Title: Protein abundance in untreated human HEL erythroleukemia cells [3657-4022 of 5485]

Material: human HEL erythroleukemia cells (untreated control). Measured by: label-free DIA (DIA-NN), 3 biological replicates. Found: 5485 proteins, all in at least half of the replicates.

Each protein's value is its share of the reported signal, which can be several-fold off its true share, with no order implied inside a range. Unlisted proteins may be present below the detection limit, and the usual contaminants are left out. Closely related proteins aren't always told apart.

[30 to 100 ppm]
  ATPase family gene 2 protein homolog B (AFG2B)
  Mitochondrial 10-formyltetrahydrofolate dehydrogenase (ALDH1L2)
  Beta-arrestin-2 (ARRB2)
  B-cell lymphoma/leukemia 10 (BCL10)
  Carbonic anhydrase-related protein (CA8)
  Caspase-4 (CASP4)
  Coiled-coil domain-containing protein 97 (CCDC97)
  Programmed cell death 1 ligand 1 (CD274)
  Borealin (CDCA8)
  Cyclin-dependent kinases regulatory subunit 1 (CKS1B)
  COMM domain-containing protein 6 (COMMD6)
  Casein kinase I isoform gamma-2 (CSNK1G2/CSNK1G1/CSNK1G3)
  Transcriptional repressor CTCF (CTCF)
  Probable ATP-dependent RNA helicase DDX41 (DDX41)
  ELKS/Rab6-interacting/CAST family member 1 (ERC1)
  Protein FAM91A1 (FAM91A1)
  High affinity immunoglobulin epsilon receptor subunit gamma (FCER1G)
  UAP56-interacting factor (FYTTD1)
  Glutamyl-tRNA(Gln) amidotransferase subunit B, mitochondrial (GATB)
  PDZ domain-containing protein GIPC3 (GIPC3)
  Golgin subfamily A member 3 (GOLGA3)
  Golgin subfamily A member 7 (GOLGA7)
  Transcription initiation factor IIE subunit beta (GTF2E2)
  E3 ubiquitin-protein ligase HECTD3 (HECTD3)
  Immunoglobulin-binding protein 1 (IGBP1)
  NF-kappa-B essential modulator (IKBKG)
  Importin-11 (IPO11)
  Immunity-related GTPase family Q protein (IRGQ)
  Integrin alpha-V (ITGAV)
  DNA/RNA-binding protein KIN17 (KIN)
  LYR motif-containing protein 2 (LYRM2)
  Microtubule-associated protein 1A (MAP1A)
  Mitogen-activated protein kinase kinase kinase 7 (MAP3K7)
  Mitochondrial antiviral-signaling protein (MAVS)
  Acyl-coenzyme A thioesterase MBLAC2 (MBLAC2)
  Mediator of RNA polymerase II transcription subunit 12 (MED12)
  Protein Mis18-alpha (MIS18A)
  Large ribosomal subunit protein bL28m (MRPL28)
  Small ribosomal subunit protein mS35 (MRPS35)
  Metal-response element-binding transcription factor 2 (MTF2)
  Methionine synthase (MTR)
  H/ACA ribonucleoprotein complex non-core subunit NAF1 (NAF1)
  Neurogranin (NRGN)
  Cytosolic purine 5'-nucleotidase (NT5C2)
  Deubiquitinase OTUD6B (OTUD6B)
  Bifunctional 3'-phosphoadenosine 5'-phosphosulfate synthase 2 (PAPSS2)
  Pre-B-cell leukemia transcription factor 1 (PBX1)
  Chronophin (PDXP)
  PDZ domain-containing protein 8 (PDZD8)
  Peroxisomal biogenesis factor 19 (PEX19)
  PHD finger protein 23 (PHF23)
  Polyamine-modulated factor 1 (PMF1)
  PRA1 family protein 2 (PRAF2)
  Roquin-1 (RC3H1)
  Retinol dehydrogenase 14 (RDH14)
  Ribonuclease H2 subunit B (RNASEH2B)
  Ribonuclease P protein subunit p38 (RPP38)
  Regulation of nuclear pre-mRNA domain-containing protein 2 (RPRD2)
  Ribosomal RNA processing protein 36 homolog (RRP36)
  Serum amyloid A-4 protein (SAA4)
  Protein sel-1 homolog 1 (SEL1L)
  Selenoprotein K (SELENOK)
  Histone-lysine N-methyltransferase SETD7 (SETD7)
  SH3 domain-binding protein 1 (SH3BP1)
  Solute carrier family 25 member 33 (SLC25A33)
  Double-stranded RNA-binding protein Staufen homolog 1 (STAU1)
  Mitochondrial import inner membrane translocase subunit Tim10 B (TIMM10B)
  Mitochondrial import inner membrane translocase subunit Tim23 (TIMM23)
  E3 ubiquitin-protein ligase TRIM56 (TRIM56)
  Cdc42-interacting protein 4 (TRIP10)
  tRNA (guanine(26)-N(2))-dimethyltransferase (TRMT1)
  TELO2-interacting protein 1 homolog (TTI1)
  Non-receptor tyrosine-protein kinase TYK2 (TYK2)
  Ubiquilin-4 (UBQLN4)
  Regulator of nonsense transcripts 3B (UPF3B)
  Deubiquitinating protein VCPIP1 (VCPIP1)
  Vacuolar protein sorting-associated protein 45 (VPS45)
  WD repeat-containing protein 70 (WDR70)
  WD repeat-containing protein 89 (WDR89)
  Protein YIPF4 (YIPF4)
  Zinc finger CCCH domain-containing protein 7A (ZC3H7A)
  Zinc finger CCCH domain-containing protein 7B (ZC3H7B)

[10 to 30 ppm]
  PRRC2A (A0A1U9X987)
  Palmitoyl-protein thioesterase ABHD10, mitochondrial (ABHD10)
  Lysophosphatidylserine lipase ABHD12 (ABHD12)
  3-ketoacyl-CoA thiolase, mitochondrial (ACAA2)
  Malonate--CoA ligase ACSF3, mitochondrial (ACSF3)
  Alpha-adducin (ADD1)
  Adipose-secreted signaling protein (ADISSP)
  Protein argonaute-2 (AGO2)
  Protein argonaute-3 (AGO3)
  Dol-P-Man:Man(5)GlcNAc(2)-PP-Dol alpha-1,3-mannosyltransferase (ALG3)
  Alpha-1,2-mannosyltransferase ALG9 (ALG9)
  DNA dC->dU-editing enzyme APOBEC-3G (APOBEC3G)
  Serine/threonine-protein kinase A-Raf (ARAF)
  Arf-GAP with Rho-GAP domain, ANK repeat and PH domain-containing protein 1 (ARAP1)
  Rho guanine nucleotide exchange factor 18 (ARHGEF18)
  Rho guanine nucleotide exchange factor 7 (ARHGEF7)
  AT-rich interactive domain-containing protein 3B (ARID3B)
  E3 ubiquitin-protein ligase ARIH2 (ARIH2)
  Armadillo repeat-containing protein 8 (ARMC8)
  Activating signal cointegrator 1 complex subunit 1 (ASCC1)
  Autophagy-related protein 16-1 (ATG16L1)
  Atrophin-1 (ATN1)
  Endoplasmic reticulum transmembrane helix translocase (ATP13A1)
  Calcium-transporting ATPase type 2C member 1 (ATP2C1)
  Baculoviral IAP repeat-containing protein 5 (BIRC5)
  Bromodomain-containing protein 2 (BRD2)
  TATA-binding protein-associated factor 172 (BTAF1)
  Butyrophilin subfamily 3 member A2 (BTN3A2)
  UPF0449 protein C19orf25 (C19orf25)
  Small membrane A-kinase anchor protein (C2orf88)
  Calcineurin-binding protein cabin-1 (CABIN1)
  Calpain-2 catalytic subunit (CAPN2)
  Coiled-coil domain-containing protein 93 (CCDC93)
  Cell division cycle protein 16 homolog (CDC16)
  Pre-mRNA-processing factor 17 (CDC40)
  Cdc42 effector protein 4 (CDC42EP4)
  Complement factor H (CFH)
  Coiled-coil-helix-coiled-coil-helix domain-containing protein 5 (CHCHD5)
  C-type lectin domain family 2 member B (CLEC2B)
  Tetranectin (CLEC3B)
  C-Maf-inducing protein (CMIP)
  Protein canopy homolog 3 (CNPY3)
  Conserved oligomeric Golgi complex subunit 1 (COG1)
  Conserved oligomeric Golgi complex subunit 5 (COG5)
  Collagen alpha-1(III) chain (COL3A1)
  COMM domain-containing protein 10 (COMMD10)
  COMM domain-containing protein 8 (COMMD8)
  COMM domain-containing protein 9 (COMMD9)
  NADPH-dependent 3-demethoxyubiquinone 3-hydroxylase, mitochondrial (COQ7)
  Protein disulfide isomerase CRELD2 (CRELD2)
  Cysteine-rich PDZ-binding protein (CRIPT)
  Adapter molecule crk (CRK)
  RNA polymerase II subunit A C-terminal domain phosphatase (CTDP1)
  CTP synthase 2 (CTPS2)
  Pro-cathepsin H (CTSH)
  Cytoplasmic tRNA 2-thiolation protein 1 (CTU1)
  Uncharacterized protein CXorf38 (CXorf38)
  Cytochrome P450 20A1 (CYP20A1)
  Cytokine-like protein 1 (CYTL1)
  Disabled homolog 2 (DAB2)
  DET1- and DDB1-associated protein 1 (DDA1)
  DENN domain-containing protein 4C (DENND4C)
  Endoribonuclease Dicer (DICER1)
  DnaJ homolog subfamily B member 4 (DNAJB4)
  DnaJ homolog subfamily C member 17 (DNAJC17)
  DnaJ homolog subfamily C member 21 (DNAJC21)
  Segment polarity protein dishevelled homolog DVL-2 (DVL2)
  Dihydrolipoyllysine-residue succinyltransferase component of 2-oxoglutarate dehydrogenase complex, mitochondrial (E2k)
  Endothelin-converting enzyme 1 (ECE1)
  EGF-like repeat and discoidin I-like domain-containing protein 3 (EDIL3)
  Polycomb protein EED (EED)
  EH domain-binding protein 1 (EHBP1)
  Eukaryotic translation initiation factor 2D (EIF2D)
  Eukaryotic translation initiation factor 4 gamma 3 (EIF4G3)
  Endosome/lysosome-associated apoptosis and autophagy regulator family member 2 (ELAPOR2)
  Elongator complex protein 4 (ELP4)
  Echinoderm microtubule-associated protein-like 2 (EML2)
  Endoglin (ENG)
  Mitochondrial enolase superfamily member 1 (ENOSF1)
  E1A-binding protein p400 (EP400)
  Protein C-ets-1 (ETS1)
  Ena/VASP-like protein (EVL)
  Exocyst complex component 1 (EXOC1)
  Exocyst complex component 3 (EXOC3)
  Glycosaminoglycan xylosylkinase (FAM20B)
  F-box only protein 30 (FBXO30)
  F-box only protein 5 (FBXO5)
  Ferredoxin-2, mitochondrial (FDX2)
  FGFR1 oncogene partner 2 (FGFR1OP2)
  Formin-binding protein 4 (FNBP4)
  Fibronectin type-III domain-containing protein 3A (FNDC3A)
  Glycine amidinotransferase, mitochondrial (GATM)
  ADP-ribosylation factor-binding protein GGA3 (GGA3)
  Glucose-induced degradation protein 8 homolog (GID8)
  DNA replication complex GINS protein PSF1 (GINS1)
  DNA replication complex GINS protein SLD5 (GINS4)
  Glycolipid transfer protein (GLTP)
  Golgin subfamily A member 2 (GOLGA2)
  GRIP1-associated protein 1 (GRIPAP1)
  G protein-coupled receptor kinase 6 (GRK6)
  Glutathione S-transferase Mu 2 (GSTM2)
  General transcription factor 3C polypeptide 1 (GTF3C1)
  GTP-binding protein 1 (GTPBP1)
  GTP-binding protein 10 (GTPBP10)
  G2 and S phase-expressed protein 1 (GTSE1)
  Hydroxyacylglutathione hydrolase, mitochondrial (HAGH)
  HEAT repeat-containing protein 3 (HEATR3)
  Adenosine 5'-monophosphoramidase HINT3 (HINT3)
  Heterogeneous nuclear ribonucleoprotein L-like (HNRNPLL)
  Heat shock factor protein 1 (HSF1)
  Insulin-like growth factor 1 receptor (IGF1R)
  Putative transmembrane protein INAFM2 (INAFM2)
  Integrator complex subunit 8 (INTS8)
  Integrator complex subunit 9 (INTS9)
  Importin-8 (IPO8)
  Interleukin-1 receptor-associated kinase 4 (IRAK4)
  Interferon-stimulated 20 kDa exonuclease-like 2 (ISG20L2)
  Integrin beta-2 (ITGB2)
  Integral membrane protein 2C (ITM2C)
  Katanin p60 ATPase-containing subunit A1 (KATNA1)
  KH domain-containing, RNA-binding, signal transduction-associated protein 2 (KHDRBS2)
  Uncharacterized protein KIAA2013 (KIAA2013)
  Kinesin-like protein KIF20A (KIF20A)
  KIF-binding protein (KIFBP)
  Histone-lysine N-methyltransferase 2D (KMT2D)
  Lysocardiolipin acyltransferase 1 (LCLAT1)
  Leukocyte receptor cluster member 8 (LENG8)
  Protein LLP homolog (LLPH)
  Lipase maturation factor 2 (LMF2)
  Lipoma-preferred partner (LPP)
  E3 ubiquitin-protein ligase LRSAM1 (LRSAM1)
  Lymphocyte-specific protein 1 (LSP1)
  Mannosyl-oligosaccharide 1,2-alpha-mannosidase IA (MAN1A1)
  Amine oxidase [flavin-containing] A (MAOA)
  Dual specificity mitogen-activated protein kinase kinase 3 (MAP2K3)
  Dual specificity mitogen-activated protein kinase kinase 4 (MAP2K4)
  E3 ubiquitin-protein ligase MARCHF5 (MARCHF5)
  Methionine--tRNA ligase, mitochondrial (MARS2)
  Methylcrotonoyl-CoA carboxylase subunit alpha, mitochondrial (MCCC1)
  Calcium uniporter protein, mitochondrial (MCU)
  Mediator of RNA polymerase II transcription subunit 18 (MED18)
  Myocyte-specific enhancer factor 2D (MEF2D)
  Menin (MEN1)
  RNA N(6)-adenosine-methyltransferase METTL16 (METTL16)
  [F-actin]-monooxygenase MICAL1 (MICAL1)
  Mitochondrial dynamics protein MIEF1 (MIEF1)
  Mesoderm induction early response protein 1 (MIER1)
  Myeloid leukemia factor 2 (MLF2)
  Target of rapamycin complex subunit LST8 (MLST8)
  Cyanocobalamin reductase / alkylcobalamin dealkylase (MMACHC)
  Protein MON2 homolog (MON2)
  M-phase-specific PLK1-interacting protein (MPLKIP)
  Large ribosomal subunit protein uL2m (MRPL2)
  Large ribosomal subunit protein bL21m (MRPL21)
  Large ribosomal subunit protein uL3m (MRPL3)
  Large ribosomal subunit protein uL4m (MRPL4)
  Small ribosomal subunit protein bS18m (MRPS18C)
  Metastasis-associated protein MTA1 (MTA1)
  Translation initiation factor IF-2, mitochondrial (MTIF2)
  Poly(A) RNA polymerase, mitochondrial (MTPAP)
  Myelin expression factor 2 (MYEF2)
  N-alpha-acetyltransferase 20 (NAA20)
  Nucleus accumbens-associated protein 1 (NACC1)
  Neutral cholesterol ester hydrolase 1 (NCEH1)
  Nuclear receptor corepressor 1 (NCOR1)
  Nuclear distribution protein nudE homolog 1 (NDE1)
  E3 ubiquitin-protein ligase NEDD4 (NEDD4)
  Sialidase-1 (NEU1)
  Nuclear factor of activated T-cells, cytoplasmic 1 (NFATC1)
  Nuclear factor NF-kappa-B p100 subunit (NFKB2)
  Nuclear factor related to kappa-B-binding protein (NFRKB)
  Nucleolar protein 9 (NOP9)
  Nuclear receptor subfamily 2 group C member 2 (NR2C2)
  5'-nucleotidase domain-containing protein 3 (NT5DC3)
  Tudor-interacting repair regulator protein (NUDT16L1)
  Protein numb homolog (NUMB)
  Numb-like protein (NUMBL)
  Obscurin-like protein 1 (OBSL1)
  Origin recognition complex subunit 3 (ORC3)
  Oxysterol-binding protein-related protein 6 (OSBPL6)
  Protein PALS2 (PALS2)
  Coronin (PAM16)
  Pannexin-1 (PANX1)
  Protein mono-ADP-ribosyltransferase PARP9 (PARP9)
  Pre-B-cell leukemia transcription factor-interacting protein 1 (PBXIP1)
  Pyruvate carboxylase, mitochondrial (PC)
  Programmed cell death protein 2 (PDCD2)
  PHD finger protein 10 (PHF10)
  PHD finger protein 3 (PHF3)
  Piezo-type mechanosensitive ion channel component 1 (PIEZO1)
  Pleckstrin homology domain-containing family O member 2 (PLEKHO2)
  Xaa-Arg dipeptidase (PM20D2)
  DNA-directed RNA polymerase II subunit RPB9 (POLR2I)
  DNA-directed RNA polymerase III subunit RPC1 (POLR3A)
  DNA-directed RNA polymerase III subunit RPC3 (POLR3C)
  DNA-directed RNA polymerase III subunit RPC4 (POLR3D)
  Nuclear envelope pore membrane protein POM 121 (POM121)
  RING-type E3 ubiquitin-protein ligase PPIL2 (PPIL2)
  Proteasome subunit beta type-5 (PSMB5)
  Proteasome assembly chaperone 3 (PSMG3)
  Tyrosine-protein phosphatase non-receptor type 18 (PTPN18)
  Transcriptional regulator protein Pur-beta (PURB)
  tRNA pseudouridine(38/39) synthase (PUS3)
  Ras-related protein Rab-3B (RAB3B)
  Prenylated Rab acceptor protein 1 (RABAC1)
  Rab9 effector protein with kelch motifs (RABEPK)
  Rab GTPase-activating protein 1 (RABGAP1)
  RAS protein activator like-3 (RASAL3)
  RNA-binding protein 12B (RBM12B)
  RNA-binding motif protein, X-linked 2 (RBMX2)
  RNA binding motif protein, X-linked-like-1 (RBMXL1)
  2-iminobutanoate/2-iminopropanoate deaminase (RIDA)
  Receptor-interacting serine/threonine-protein kinase 2 (RIPK2)
  RING-box protein 2 (RNF7)
  Ribosomal protein S6 kinase beta-1 (RPS6KB1)
  Retinoic acid receptor RXR-beta (RXRB)
  Splicing factor, arginine/serine-rich 19 (SCAF1)
  Sec1 family domain-containing protein 2 (SCFD2)
  Protein transport protein Sec24D (SEC24D)
  Sentrin-specific protease 1 (SENP1)
  Serine incorporator 1 (SERINC1)
  Pigment epithelium-derived factor (SERPINF1)
  Neuroserpin (SERPINI1)
  Histone-lysine N-methyltransferase SETD2 (SETD2)
  SHC-transforming protein 1 (SHC1)
  Leucine-rich repeat protein SHOC-2 (SHOC2)
  Solute carrier family 35 member F6 (SLC35F6)
  Glucose-6-phosphate exchanger SLC37A2 (SLC37A2)
  Sodium-dependent multivitamin transporter (SLC5A6)
  Mothers against decapentaplegic homolog 1 (SMAD1)
  Nonsense-mediated mRNA decay factor SMG7 (SMG7)
  SNARE-associated protein Snapin (SNAPIN)
  Snurportin-1 (SNUPN)
  Sorting nexin-9 (SNX9)
  Kinetochore protein Spc24 (SPC24)
  Protein SPT2 homolog (SPTY2D1)
  Sulfide:quinone oxidoreductase, mitochondrial (SQOR)
  Sulfiredoxin-1 (SRXN1)
  Single-stranded DNA-binding protein 4 (SSBP4)
  Signal transducing adapter molecule 2 (STAM2)
  Signal transducer and activator of transcription 5B (STAT5B)
  STING ER exit protein (STEEP1)
  Syntaxin-6 (STX6)
  Synergin gamma (SYNRG)
  RISC-loading complex subunit TARBP2 (TARBP2)
  Threonine--tRNA ligase 2, cytoplasmic (TARS3)
  TBC1 domain family member 10B (TBC1D10B)
  Carabin (TBC1D10C)
  Telomeric repeat-binding factor 2 (TERF2)
  Testis-expressed protein 2 (TEX2)
  Protein THEMIS2 (THEMIS2)
  Probable tRNA(His) guanylyltransferase (THG1L)
  Tight junction-associated protein 1 (TJAP1)
  Triokinase/FMN cyclase (TKFC)
  STING isoform 1 (TMEM173)
  Transmembrane protein 209 (TMEM209)
  Transmembrane protein 245 (TMEM245)
  Transmembrane protein 65 (TMEM65)
  Transmembrane protein 87B (TMEM87B)
  Torsin-4A (TOR4A)
  TraB domain-containing protein (TRABD)
  E3 ubiquitin-protein ligase TRIM23 (TRIM23)
  E3 ubiquitin-protein ligase TRIM4 (TRIM4)
  tRNA dimethylallyltransferase (TRIT1)
  tRNA (guanine(27)-N(2))-dimethyltransferase (TRMT1L)
  TELO2-interacting protein 2 (TTI2)
  Gamma-tubulin complex component 3 (TUBGCP3)
  Ubiquinol-cytochrome c reductase complex assembly factor 1 (UQCC1)
  Ubiquitin carboxyl-terminal hydrolase 16 (USP16)
  Ubiquitin carboxyl-terminal hydrolase 33 (USP33)
  U3 small nucleolar RNA-associated protein 6 homolog (UTP6)
  Vitamin K epoxide reductase complex subunit 1-like protein 1 (VKORC1L1)
  Vacuolar protein sorting-associated protein 18 homolog (VPS18)
  Vacuolar protein sorting-associated protein 33A (VPS33A)
  Vacuolar protein-sorting-associated protein 36 (VPS36)
  Vacuolar protein sorting-associated protein 37B (VPS37B)
  WASH complex subunit 5 (WASHC5)
  5'-3' exoribonuclease 1 (XRN1)
  YY1-associated factor 2 (YAF2)
  rRNA N(6)-adenosine-methyltransferase ZCCHC4 (ZCCHC4)
  Zinc fingers and homeoboxes protein 1 (ZHX1)
  Zinc finger matrin-type protein 2 (ZMAT2)
  MYND-type zinc finger-containing chromatin reader ZMYND8 (ZMYND8)
  Zinc finger protein 574 (ZNF574)